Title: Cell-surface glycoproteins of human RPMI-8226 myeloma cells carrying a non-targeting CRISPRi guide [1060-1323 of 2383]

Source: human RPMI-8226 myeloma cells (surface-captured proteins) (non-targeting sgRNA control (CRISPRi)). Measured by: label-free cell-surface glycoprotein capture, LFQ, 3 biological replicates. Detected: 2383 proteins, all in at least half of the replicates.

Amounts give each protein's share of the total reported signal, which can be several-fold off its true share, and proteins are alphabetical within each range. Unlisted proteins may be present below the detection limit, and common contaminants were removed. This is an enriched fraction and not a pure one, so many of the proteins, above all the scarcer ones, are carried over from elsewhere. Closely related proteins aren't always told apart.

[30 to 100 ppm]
  Aladin (AAAS) [usual location: nucleus and nuclear pore complex]
  ATP-binding cassette sub-family F member 1 (ABCF1) [usual location: cytoplasm and nucleus]
  Acyl-coenzyme A thioesterase 13 (ACOT13) [usual location: cytoplasm and cytosol]
  Long-chain-fatty-acid--CoA ligase 4 (ACSL4) [usual location: mitochondrion and peroxisome]
  Acetyl-coenzyme A synthetase 2-like, mitochondrial (ACSS1) [usual location: mitochondrion]
  Alpha-actinin-4 (ACTN4) [usual location: nucleus and cytoplasm]
  Disintegrin and metalloproteinase domain-containing protein 22 (ADAM22) [usual location: cell membrane and cell projection]
  Adenylate cyclase type 3 (ADCY3) [usual location: cell membrane and cytoplasm]
  Guanidino acid hydrolase, mitochondrial (AGMAT) [usual location: mitochondrion]
  1-acyl-sn-glycerol-3-phosphate acyltransferase epsilon (AGPAT5) [usual location: endoplasmic reticulum and nucleus]
  Aldehyde dehydrogenase X, mitochondrial (ALDH1B1) [usual location: mitochondrion]
  Mineralization regulator ANKH (ANKH) [usual location: cell membrane]
  AP-1 complex subunit gamma-1 (AP1G1) [usual location: Golgi and cytoplasmic vesicle]
  AP-2 complex subunit mu (AP2M1) [usual location: cell membrane and membrane]
  DNA dC->dU-editing enzyme APOBEC-3C (APOBEC3C) [usual location: nucleus and cytoplasm]
  Adenine phosphoribosyltransferase (APRT) [usual location: cytoplasm]
  ADP-ribosylation factor 5 (ARF5) [usual location: Golgi and cytoplasm]
  Asparagine synthetase [glutamine-hydrolyzing] (ASNS)
  ATPase family AAA domain-containing protein 3B (ATAD3B) [usual location: mitochondrion]
  Serine-protein kinase ATM (ATM) [usual location: nucleus and cytoplasmic vesicle]
  Sodium/potassium-transporting ATPase subunit alpha-3 (ATP1A3) [usual location: cell membrane]
  ATP synthase F(0) complex subunit k, mitochondrial (ATP5MK) [usual location: mitochondrion]
  Lipid droplet-regulating VLDL assembly factor AUP1 (AUP1) [usual location: endoplasmic reticulum and lipid droplet]
  Beta-1,4-galactosyltransferase 1 (B4GALT1) [usual location: Golgi and cell membrane]
  Mitochondrial chaperone BCS1 (BCS1L) [usual location: mitochondrion]
  Golgi-resident adenosine 3',5'-bisphosphate 3'-phosphatase (BPNT2) [usual location: Golgi]
  Mitotic checkpoint protein BUB3 (BUB3) [usual location: nucleus and chromosome]
  Complement C4-B (C4B) [usual location: secreted and synapse]
  Calcyclin-binding protein (CACYBP) [usual location: nucleus and cytoplasm]
  Calmodulin-3 (CALM3/CALM2/CALM1) [usual location: cytoplasm and cytoskeleton]
  F-actin-capping protein subunit beta (CAPZB) [usual location: cytoplasm and cytoskeleton]
  F-actin-uncapping protein LRRC16A (CARMIL1) [usual location: cytoplasm and cytoskeleton]
  Catalase (CAT) [usual location: peroxisome]
  Caveolin-1 (CAV1) [usual location: Golgi and cell membrane]
  Chromobox protein homolog 3 (CBX3) [usual location: nucleus]
  CD151 antigen (CD151) [usual location: cell membrane]
  CD177 antigen (CD177) [usual location: cell membrane and membrane raft]
  Leukocyte surface antigen CD53 (CD53) [usual location: cell membrane and cell junction]
  T-cell surface glycoprotein CD8 beta chain (CD8B/CD8B2) [usual location: cell membrane and secreted]
  CDP-diacylglycerol--inositol 3-phosphatidyltransferase (CDIPT) [usual location: endoplasmic reticulum and cell membrane]
  CDK5 regulatory subunit-associated protein 3 (CDK5RAP3) [usual location: endoplasmic reticulum and cytoplasm]
  Phosphatidate cytidylyltransferase 2 (CDS2) [usual location: endoplasmic reticulum]
  Calcium and integrin-binding protein 1 (CIB1) [usual location: membrane and cell membrane]
  CDGSH iron-sulfur domain-containing protein 1 (CISD1) [usual location: mitochondrion]
  CDGSH iron-sulfur domain-containing protein 2 (CISD2) [usual location: endoplasmic reticulum and mitochondrion]
  Cytoskeleton-associated protein 4 (CKAP4) [usual location: endoplasmic reticulum and cell membrane]
  Cytoskeleton-associated protein 5 (CKAP5) [usual location: cytoplasm and cytoskeleton]
  Battenin (CLN3) [usual location: lysosome and late endosome]
  2',3'-cyclic-nucleotide 3'-phosphodiesterase (CNP) [usual location: membrane and melanosome]
  Coronin-7 (CORO7) [usual location: Golgi and cytoplasmic vesicle]
  Cysteine and glycine-rich protein 1 (CSRP1) [usual location: nucleus]
  Cathepsin B (CTSB) [usual location: lysosome and melanosome]
  Cullin-4A (CUL4A)
  Cytoplasmic FMR1-interacting protein 1 (CYFIP1) [usual location: cytoplasm and perinuclear region]
  L-xylulose reductase (DCXR) [usual location: membrane]
  ATP-dependent DNA helicase DDX31 (DDX31) [usual location: nucleus and nucleolus]
  Probable ATP-dependent RNA helicase DDX46 (DDX46) [usual location: nucleus and cajal body]
  2,4-dienoyl-CoA reductase [(3E)-enoyl-CoA-producing], mitochondrial (DECR1) [usual location: mitochondrion]
  Protein diaphanous homolog 1 (DIAPH1) [usual location: cell membrane and cell projection]
  Nondiscriminating glutamyl-tRNA synthetase EARS2, mitochondrial (EARS2) [usual location: mitochondrion]
  Enhancer of mRNA-decapping protein 4 (EDC4) [usual location: cytoplasm and p-body]
  ER degradation-enhancing alpha-mannosidase-like protein 3 (EDEM3) [usual location: endoplasmic reticulum]
  Histone-lysine N-methyltransferase EHMT1 (EHMT1) [usual location: nucleus and chromosome]
  Translation initiation factor eIF2B subunit gamma (EIF2B3) [usual location: cytoplasm and cytosol]
  Translation initiation factor eIF2B subunit delta (EIF2B4) [usual location: cytoplasm and cytosol]
  Translation initiation factor eIF2B subunit epsilon (EIF2B5) [usual location: cytoplasm and cytosol]
  Eukaryotic translation initiation factor 2 subunit 2 (EIF2S2) [usual location: cytoplasm and cytosol]
  Eukaryotic translation initiation factor 3 subunit G (EIF3G) [usual location: cytoplasm and nucleus]
  Eukaryotic translation initiation factor 4 gamma 1 (EIF4G1) [usual location: cytoplasm and nucleus]
  Protein phosphatase 1 regulatory subunit 29 (ELFN2) [usual location: membrane]
  Emerin (EMD) [usual location: nucleus]
  Protein 4.1 (EPB41) [usual location: cytoplasm and cytoskeleton]
  Enhancer of rudimentary homolog (ERH) [usual location: nucleus]
  Serine/threonine-protein kinase/endoribonuclease IRE1 (ERN1) [usual location: endoplasmic reticulum]
  Electron transfer flavoprotein subunit alpha, mitochondrial (ETFA) [usual location: mitochondrion]
  Electron transfer flavoprotein subunit beta (ETFB) [usual location: mitochondrion]
  Protein EVI2A (EVI2A) [usual location: membrane]
  Glycosaminoglycan xylosylkinase (FAM20B) [usual location: Golgi]
  Protein FAM3A (FAM3A) [usual location: secreted]
  Fatty acyl-CoA reductase 1 (FAR1) [usual location: peroxisome]
  Low affinity immunoglobulin gamma Fc region receptor II-a (FCGR2A) [usual location: cell membrane]
  FAD synthase (FLAD1) [usual location: mitochondrion and cytoplasm]
  Glutaryl-CoA dehydrogenase, mitochondrial (GCDH) [usual location: mitochondrion]
  Gem-associated protein 5 (GEMIN5) [usual location: nucleus and nucleoplasm]
  Elongation factor G, mitochondrial (GFM1) [usual location: mitochondrion]
  Glycerol kinase (GK/GK3) [usual location: mitochondrion and nucleus]
  Glycosylated lysosomal membrane protein (GLMP) [usual location: lysosome]
  Guanine nucleotide-binding protein subunit alpha-13 (GNA13) [usual location: cell membrane and melanosome]
  Guanine nucleotide-binding protein G(i) subunit alpha-3 (GNAI3) [usual location: cytoplasm and cell membrane]
  Guanine nucleotide-binding protein G(I)/G(S)/G(T) subunit beta-2 (GNB2/GNB4) [usual location: cytoplasm and perinuclear region]
  HCLS1-associated protein X-1 (HAX1) [usual location: mitochondrion and endoplasmic reticulum]
  HLA class I histocompatibility antigen, alpha chain E (HLA-E) [usual location: cell membrane and Golgi]
  High mobility group protein B1 (HMGB1/HMGB1P1) [usual location: nucleus and chromosome]
  Heterogeneous nuclear ribonucleoprotein H3 (HNRNPH3) [usual location: nucleus]
  Heat shock protein 105 kDa (HSPH1) [usual location: cytoplasm]
  Intercellular adhesion molecule 5 (ICAM5) [usual location: membrane]
  ICOS ligand (ICOSLG) [usual location: cell membrane]
  Interferon alpha/beta receptor 1 (IFNAR1) [usual location: cell membrane and late endosome]
  Importin-11 (IPO11) [usual location: cytoplasm and nucleus]
  Importin-4 (IPO4) [usual location: cytoplasm and nucleus]
  Importin-9 (IPO9) [usual location: cytoplasm and nucleus]
  Inosine triphosphate pyrophosphatase (ITPA) [usual location: cytoplasm]
  Immunoglobulin J chain (JCHAIN) [usual location: secreted]
  Potassium voltage-gated channel subfamily A member 3 (KCNA3) [usual location: cell membrane and cytoplasm]
  Intermediate conductance calcium-activated potassium channel protein 4 (KCNN4) [usual location: cell membrane and cell projection]
  ER lumen protein-retaining receptor 1 (KDELR1) [usual location: Golgi and cytoplasmic vesicle]
  Kinesin-like protein KIF22 (KIF22) [usual location: nucleus and cytoplasm]
  Importin subunit alpha-5 (KPNA1) [usual location: cytoplasm and nucleus]
  Serine beta-lactamase-like protein LACTB, mitochondrial (LACTB) [usual location: mitochondrion]
  L-lactate dehydrogenase B chain (LDHB) [usual location: cytoplasm and mitochondrion]
  Low-density lipoprotein receptor (LDLR) [usual location: cell membrane and membrane]
  DNA ligase 3 (LIG3) [usual location: mitochondrion and nucleus]
  Leukocyte immunoglobulin-like receptor subfamily B member 1 (LILRB1) [usual location: cell membrane and secreted]
  Lamin-B2 (LMNB2) [usual location: nucleus]
  Leucine-rich repeat-containing protein 4C (LRRC4C) [usual location: postsynaptic cell membrane]
  T-lymphocyte surface antigen Ly-9 (LY9) [usual location: membrane and cell membrane]
  Complex III assembly factor LYRM7 (LYRM7) [usual location: mitochondrion]
  Microtubule-actin cross-linking factor 1, isoforms 1/2/3/4/5 (MACF1) [usual location: cytoplasm and cytoskeleton]
  m-AAA protease-interacting protein 1, mitochondrial (MAIP1) [usual location: mitochondrion]
  Dual specificity mitogen-activated protein kinase kinase 1 (MAP2K1) [usual location: cytoplasm and cytoskeleton]
  Microsomal glutathione S-transferase 1 (MGST1) [usual location: endoplasmic reticulum and mitochondrion]
  Large ribosomal subunit protein bL12m (MRPL12) [usual location: mitochondrion]
  Large ribosomal subunit protein uL15m (MRPL15) [usual location: mitochondrion]
  Large ribosomal subunit protein uL4m (MRPL4) [usual location: mitochondrion]
  Large ribosomal subunit protein mL49 (MRPL49) [usual location: mitochondrion]
  Small ribosomal subunit protein mS27 (MRPS27) [usual location: cytoplasm and mitochondrion]
  NADH-ubiquinone oxidoreductase chain 4 (MT-ND4) [usual location: mitochondrion]
  Mitochondrial carrier homolog 1 (MTCH1) [usual location: mitochondrion]
  Protein LYRIC (MTDH) [usual location: endoplasmic reticulum and nucleus]
  Mucin-21 (MUC21) [usual location: cell membrane]
  Myeloid-derived growth factor (MYDGF) [usual location: secreted and endoplasmic reticulum]
  Unconventional myosin-XVIIIa (MYO18A) [usual location: Golgi and cytoplasm]
  Alpha-N-acetylglucosaminidase (NAGLU) [usual location: lysosome]
  Nucleosome assembly protein 1-like 1 (NAP1L1) [usual location: nucleus and melanosome]
  Condensin complex subunit 3 (NCAPG) [usual location: nucleus and cytoplasm]
  Condensin complex subunit 2 (NCAPH) [usual location: nucleus and cytoplasm]
  Nck-associated protein 1-like (NCKAP1L) [usual location: cell membrane and cytoplasm]
  Natural cytotoxicity triggering receptor 3 ligand 1 (NCR3LG1) [usual location: cell membrane]
  Nucleoporin NDC1 (NDC1) [usual location: nucleus and nuclear pore complex]
  Protein NDRG1 (NDRG1) [usual location: cytoplasm and cytosol]
  Protein NDRG3 (NDRG3)
  NADH dehydrogenase [ubiquinone] 1 beta subcomplex subunit 3 (NDUFB3) [usual location: mitochondrion]
  NADH dehydrogenase [ubiquinone] iron-sulfur protein 7, mitochondrial (NDUFS7) [usual location: mitochondrion]
  NF-kappa-B-repressing factor (NKRF) [usual location: nucleus and nucleolus]
  Nucleolar complex protein 3 homolog (NOC3L) [usual location: nucleus and nucleolus]
  H/ACA ribonucleoprotein complex subunit 3 (NOP10) [usual location: nucleus and nucleolus]
  Neuropilin-2 (NRP2) [usual location: membrane and secreted]
  Cancer-related nucleoside-triphosphatase (NTPCR)
  Nucleobindin-2 (NUCB2) [usual location: Golgi and membrane]
  Nuclear migration protein nudC (NUDC) [usual location: cytoplasm and cytoskeleton]
  Nucleoporin NUP188 (NUP188) [usual location: nucleus and nuclear pore complex]
  Nuclear pore complex protein Nup85 (NUP85) [usual location: nucleus and nuclear pore complex]
  Proton-activated chloride channel (PACC1) [usual location: cell membrane]
  Pannexin-1 (PANX1) [usual location: cell membrane and endoplasmic reticulum]
  Parkinson disease protein 7 (PARK7) [usual location: cell membrane and cytoplasm]
  Protein mono-ADP-ribosyltransferase PARP4 (PARP4) [usual location: cytoplasm and nucleus]
  Protein polybromo-1 (PBRM1) [usual location: nucleus]
  PCI domain-containing protein 2 (PCID2) [usual location: cytoplasm and nucleus]
  Protein-L-isoaspartate(D-aspartate) O-methyltransferase (PCMT1) [usual location: cytoplasm and cytosol]
  Sister chromatid cohesion protein PDS5 homolog A (PDS5A) [usual location: nucleus]
  PHD finger protein 6 (PHF6) [usual location: nucleus and nucleolus]
  Procollagen-lysine,2-oxoglutarate 5-dioxygenase 1 (PLOD1) [usual location: rough endoplasmic reticulum membrane]
  RNA-binding protein PNO1 (PNO1) [usual location: nucleus and nucleolus]
  Protein O-glucosyltransferase 1 (POGLUT1) [usual location: endoplasmic reticulum]
  DNA polymerase delta catalytic subunit (POLD1) [usual location: nucleus]
  Polymerase delta-interacting protein 2 (POLDIP2) [usual location: mitochondrion and nucleus]
  DNA-directed RNA polymerase II subunit RPB1 (POLR2A) [usual location: nucleus and cytoplasm]
  DNA-directed RNA polymerase II subunit RPB2 (POLR2B) [usual location: nucleus]
  Proteasome subunit alpha type-1 (PSMA1) [usual location: cytoplasm and nucleus]
  26S proteasome regulatory subunit 6A (PSMC3) [usual location: cytoplasm and nucleus]
  26S proteasome regulatory subunit 10B (PSMC6) [usual location: cytoplasm and nucleus]
  26S proteasome non-ATPase regulatory subunit 10 (PSMD10) [usual location: cytoplasm and nucleus]
  26S proteasome non-ATPase regulatory subunit 14 (PSMD14)
  Tyrosine-protein phosphatase non-receptor type 11 (PTPN11) [usual location: cytoplasm and nucleus]
  Peptidyl-tRNA hydrolase 2, mitochondrial (PTRH2) [usual location: mitochondrion]
  Ras-related protein Rab-2A (RAB2A) [usual location: endoplasmic reticulum and melanosome]
  Ras-related protein Rab-35 (RAB35) [usual location: cell membrane and membrane]
  Rab3 GTPase-activating protein catalytic subunit (RAB3GAP1) [usual location: cytoplasm and endoplasmic reticulum]
  Ras-related protein Rab-8A (RAB8A) [usual location: cell membrane and Golgi]
  Ras-related protein Rab-9A (RAB9A) [usual location: cell membrane and endoplasmic reticulum]
  Ras-related C3 botulinum toxin substrate 1 (RAC1/RAC3) [usual location: cell membrane and melanosome]
  Double-strand-break repair protein rad21 homolog (RAD21) [usual location: nucleus and chromosome]
  Ras-related protein Rap-2b (RAP2B/RAP2A) [usual location: recycling endosome membrane]
  Histone-binding protein RBBP7 (RBBP7) [usual location: nucleus]
  Reticulocalbin-1 (RCN1) [usual location: endoplasmic reticulum]
  Replication factor C subunit 2 (RFC2) [usual location: nucleus]
  Man(5)GlcNAc(2)-PP-dolichol translocation protein RFT1 (RFT1) [usual location: endoplasmic reticulum]
  GTP-binding protein Rheb (RHEB) [usual location: endomembrane system and lysosome]
  Rho-related GTP-binding protein RhoG (RHOG) [usual location: cell membrane]
  Mitochondrial Rho GTPase 2 (RHOT2) [usual location: mitochondrion]
  E3 ubiquitin-protein ligase RNF31 (RNF31) [usual location: cytoplasm]
  RNA-binding protein RO60 (RO60) [usual location: cytoplasm]
  Replication protein A 70 kDa DNA-binding subunit (RPA1) [usual location: nucleus and pml body]
  Large ribosomal subunit protein uL29 (RPL35) [usual location: cytoplasm]
  Large ribosomal subunit protein eL36 (RPL36) [usual location: cytoplasm and cytosol]
  RUS family member 1 (RUSF1) [usual location: membrane]
  Protein S100-A11 (S100A11) [usual location: cytoplasm and nucleus]
  Phosphatidylinositol-3-phosphatase SAC1 (SACM1L) [usual location: endoplasmic reticulum and Golgi]
  Sarcosine dehydrogenase, mitochondrial (SARDH) [usual location: mitochondrion]
  Stromal cell-derived factor 2-like protein 1 (SDF2L1) [usual location: endoplasmic reticulum]
  Protein transport protein Sec31A (SEC31A) [usual location: cytoplasm and cytoplasmic vesicle]
  Protein transport protein Sec61 subunit beta (SEC61B) [usual location: endoplasmic reticulum]
  Thioredoxin reductase-like selenoprotein T (SELENOT) [usual location: endoplasmic reticulum]
  Septin-7 (SEPTIN7) [usual location: cytoplasm and chromosome]
  Septin-9 (SEPTIN9) [usual location: cytoplasm and cytoskeleton]
  Splicing factor 3A subunit 2 (SF3A2) [usual location: nucleus]
  Splicing factor 3B subunit 6 (SF3B6) [usual location: nucleus]
  Sideroflexin-4 (SFXN4) [usual location: mitochondrion]
  Nucleotide exchange factor SIL1 (SIL1) [usual location: endoplasmic reticulum]
  Sialin (SLC17A5) [usual location: basolateral cell membrane and cytoplasmic vesicle]
  Sodium-dependent phosphate transporter 1 (SLC20A1) [usual location: cell membrane]
  Sulfate transporter (SLC26A2) [usual location: cell membrane and apical cell membrane]
  Equilibrative nucleoside transporter 2 (SLC29A2) [usual location: apical cell membrane and basolateral cell membrane]
  SLC35A4 upstream open reading frame protein (SLC35A4) [usual location: mitochondrion]
  Glucose-6-phosphate exchanger SLC37A4 (SLC37A4) [usual location: endoplasmic reticulum]
  Sodium/myo-inositol cotransporter (SLC5A3) [usual location: apical cell membrane and basolateral cell membrane]
  Schlafen family member 5 (SLFN5)
  SWI/SNF complex subunit SMARCC1 (SMARCC1) [usual location: nucleus and cytoplasm]
  Sphingomyelin phosphodiesterase 4 (SMPD4) [usual location: endoplasmic reticulum and Golgi]
  Small nuclear ribonucleoprotein F (SNRPF) [usual location: cytoplasm and cytosol]
  Sterol O-acyltransferase 1 (SOAT1) [usual location: endoplasmic reticulum]
  Spectrin beta chain, non-erythrocytic 1 (SPTBN1) [usual location: cytoplasm and cytoskeleton]
  Signal recognition particle subunit SRP72 (SRP72) [usual location: cytoplasm and endoplasmic reticulum]
  Serine/arginine-rich splicing factor 3 (SRSF3) [usual location: nucleus and cytoplasm]
  Serine/arginine-rich splicing factor 7 (SRSF7) [usual location: nucleus and cytoplasm]
  Cohesin subunit SA-2 (STAG2) [usual location: nucleus and chromosome]
  Succinate--CoA ligase [ADP-forming] subunit beta, mitochondrial (SUCLA2) [usual location: mitochondrion]
  Succinate--CoA ligase [ADP/GDP-forming] subunit alpha, mitochondrial (SUCLG1) [usual location: mitochondrion]
  Symplekin (SYMPK) [usual location: cytoplasm and cytoskeleton]
  Synaptogyrin-2 (SYNGR2) [usual location: cytoplasmic vesicle membrane and cytoplasmic vesicle]
  TBC1 domain family member 15 (TBC1D15) [usual location: cytoplasm]
  F-box-like/WD repeat-containing protein TBL1XR1 (TBL1XR1) [usual location: nucleus]
  Calcineurin B homologous protein 3 (TESC) [usual location: nucleus and cytoplasm]
  Mitochondrial import inner membrane translocase subunit TIM50 (TIMM50) [usual location: mitochondrion and nucleus]
  Triokinase/FMN cyclase (TKFC)
  Talin-1 (TLN1) [usual location: cell projection and ruffle membrane]
  Toll-like receptor 9 (TLR9) [usual location: endoplasmic reticulum and early endosome membrane]
  Transmembrane 9 superfamily member 2 (TM9SF2) [usual location: endosome membrane and Golgi]
  Transmembrane emp24 domain-containing protein 5 (TMED5) [usual location: endoplasmic reticulum and Golgi]
  Sigma intracellular receptor 2 (TMEM97) [usual location: rough endoplasmic reticulum membrane and nucleus]
  Thioredoxin-related transmembrane protein 2 (TMX2) [usual location: endoplasmic reticulum and mitochondrion]
  Tumor necrosis factor receptor superfamily member 10A (TNFRSF10A) [usual location: cell membrane and membrane raft]
  Tumor necrosis factor receptor superfamily member 17 (TNFRSF17) [usual location: cell membrane and endomembrane system]
  Tumor necrosis factor receptor superfamily member 18 (TNFRSF18) [usual location: cell membrane and secreted]
  Mitochondrial import receptor subunit TOM40 homolog (TOMM40) [usual location: mitochondrion]
  Torsin-1A (TOR1A) [usual location: endoplasmic reticulum and nucleus]
  Two pore channel protein 1 (TPCN1) [usual location: lysosome and endosome membrane]
  Tumor necrosis factor receptor type 1-associated DEATH domain protein (TRADD) [usual location: nucleus and cytoplasm]
  Translocating chain-associated membrane protein 1 (TRAM1) [usual location: endoplasmic reticulum]
  Tubulin beta-8 chain (TUBB8) [usual location: cytoplasm and cytoskeleton]
  Splicing factor U2AF 65 kDa subunit (U2AF2) [usual location: nucleus]
  UbiA prenyltransferase domain-containing protein 1 (UBIAD1) [usual location: endoplasmic reticulum and Golgi]
  Cytochrome b-c1 complex subunit 9 (UQCR10) [usual location: mitochondrion]
  General vesicular transport factor p115 (USO1) [usual location: cytoplasm and cytosol]
  U3 small nucleolar RNA-associated protein 6 homolog (UTP6) [usual location: nucleus and nucleolus]
  Protein VAC14 homolog (VAC14) [usual location: endosome membrane and microsome membrane]
  Vacuolar protein sorting-associated protein 4A (VPS4A) [usual location: late endosome membrane and midbody]
  von Willebrand factor A domain-containing protein 8 (VWA8) [usual location: mitochondrion and peroxisome]
  Exportin-7 (XPO7) [usual location: cytoplasm and nucleus]
  5'-3' exoribonuclease 2 (XRN2) [usual location: nucleus and nucleolus]
  Protein YIPF3 (YIPF3) [usual location: cell membrane and cytoplasm]
  Zinc finger CCCH-type antiviral protein 1 (ZC3HAV1) [usual location: cytoplasm and nucleus]
  Zinc finger protein 10 (ZNF10) [usual location: nucleus]
  Centromere/kinetochore protein zw10 homolog (ZW10) [usual location: cytoplasm and endoplasmic reticulum]